Title: Labeo rohita ROHU_030687 60S ribosomal protein L7a [A0A498LPH1]

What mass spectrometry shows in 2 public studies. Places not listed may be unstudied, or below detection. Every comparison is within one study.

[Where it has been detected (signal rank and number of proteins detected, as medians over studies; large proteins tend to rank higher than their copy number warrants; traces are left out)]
- intestine [#200 of 2000 (1 study)]
- kidney (Labeo rohita with Edwardsiella tarda) [#270 of 660 (1 study)]
- kidney [#360 of 820 (1 study)]